**Saccharomyces cerevisiae Pheromone-regulated membrane protein 4 (PRM4)**

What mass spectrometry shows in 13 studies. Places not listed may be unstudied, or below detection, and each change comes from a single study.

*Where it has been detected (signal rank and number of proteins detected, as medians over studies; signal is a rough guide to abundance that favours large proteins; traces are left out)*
• cultured cells; rank 2300 of 3900 (7 studies, 1100 to 2700)

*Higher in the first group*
• ups1Δ vs wild type [Saccharomyces cerevisiae cells grown in synthetic complete glucose medium]: 2.3× (n=4)
• 2 ug/ml tunicamycin (3 h) vs untreated [whole-cell homogenate of Saccharomyces cerevisiae (strain SSY122) cells grown in SCD medium]: quantified only in tunicamycin (n=3)
• vps1 deletion vs wild type [vacuoles isolated from Saccharomyces cerevisiae cells]: 3.2× (n=3)

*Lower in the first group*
• nitrogen limitation (C/N 30) vs carbon limitation [Saccharomyces cerevisiae chemostat cultures at dilution rate 0.2 per hour]: 3× (n=2)
• nitrogen limitation (C/N 50) vs carbon limitation [Saccharomyces cerevisiae chemostat cultures at dilution rate 0.2 per hour]: 3.8× (n=2)
• nitrogen limitation (C/N 115) vs carbon limitation [Saccharomyces cerevisiae chemostat cultures at dilution rate 0.2 per hour]: 3.4× (n=2)
• two-compartment scale-down system with glucose gradients vs single well-mixed chemostat [glucose-limited chemostat cultures of Saccharomyces cerevisiae CEN.PK113-7D]: 1.6× (n=18)
• Zeocin vs untreated, in wild-type cells [whole-cell extract of alpha-factor G1-arrested Saccharomyces cerevisiae cells]: 2.3× (n=3)
• Zeocin vs untreated, in arp8 deletion cells [whole-cell extract of alpha-factor G1-arrested Saccharomyces cerevisiae cells]: 2.3× (n=3)
• Zeocin vs untreated, in nhp6a nhp6b double deletion cells [whole-cell extract of alpha-factor G1-arrested Saccharomyces cerevisiae cells]: 1.6× (n=3)
• 30 min recovery vs YPE growth, wild type [Saccharomyces cerevisiae cells]: 3.8× (n=3)
• 2 h recovery vs YPE growth, wild type [Saccharomyces cerevisiae cells]: 5.2× (n=3)
• nocodazole mitotic arrest (90 min) vs early S-phase (30 min) after release from G1 [W303 Saccharomyces cerevisiae cells synchronized in G1 with alpha factor and released]: 1.3× (n=3)

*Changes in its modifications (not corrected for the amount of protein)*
• S5 phosphorylation (Q12498): rapamycin for 1 h vs untreated, in npr1 deletion cells [Saccharomyces cerevisiae cells grown in synthetic dextrose complete medium]: 7.4× higher (n=3)
• S5 phosphorylation (Q12498): nitrogen starvation vs exponential growth, wild type [Saccharomyces cerevisiae wild-type cells grown in synthetic dextrose complete medium]: 2.9× higher (n=6)